# Bnc2 (Zinc finger protein basonuclin-2) in Mus musculus [Q8BMQ3]

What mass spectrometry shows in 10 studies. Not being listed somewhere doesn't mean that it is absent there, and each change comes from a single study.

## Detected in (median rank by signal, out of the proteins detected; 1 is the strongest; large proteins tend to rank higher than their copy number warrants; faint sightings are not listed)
• femur — rank 970 of 6200 (1 study)
• forearm bone — rank 1000 of 6400 (1 study)
• pelvis — rank 1000 of 6100 (1 study)
• cardiomyocytes — rank 490 of 910 (1 study)
• calvaria — rank 1600 of 4600 (1 study)
• spermatogonia — rank 3300 of 7300 (1 study)
• mini-oocytes — rank 3600 of 6000 (1 study)
• ovary — rank 4400 of 7900 (1 study)
• fibroblasts — rank 5000 of 7900 (1 study)

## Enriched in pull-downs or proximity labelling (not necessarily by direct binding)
• H3K9me3-targeted ProtA-Turbo vs IgG-targeted control, in Suv39h wild-type cells, in streptavidin pull-downs after antibody-targeted ProtA-Turbo biotinylation in mouse embryonic stem cells: 2.6× (n=2)
• H3K9me3-targeted ProtA-Turbo vs IgG-targeted control, in Suv39h1/2 double knockout cells, in streptavidin pull-downs after antibody-targeted ProtA-Turbo biotinylation in mouse embryonic stem cells: 2.4× (n=3)
• TELS1-V5-GFP induced pull-down vs uninduced control pull-down, in GFP-trap pull-downs from mouse embryonic stem cells carrying inducible TELS1-V5-GFP: quantified only in TELS1 induced (n=2)
• BMAL1 pull-down vs control IgG, in anti-BMAL1, anti-CLOCK and control IgG chromatin pull-downs from crosslinked nuclear extracts of kidney of adult C57BL/6N mice: quantified only in Kidney BMAL1 (n=4)

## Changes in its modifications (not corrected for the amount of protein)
• S932 phosphorylation (Q8BMQ3): etoposide (0.5 µM, 4 h) vs untreated, in mouse embryonic stem cells grown in SILAC medium: 1.7× higher (n=2)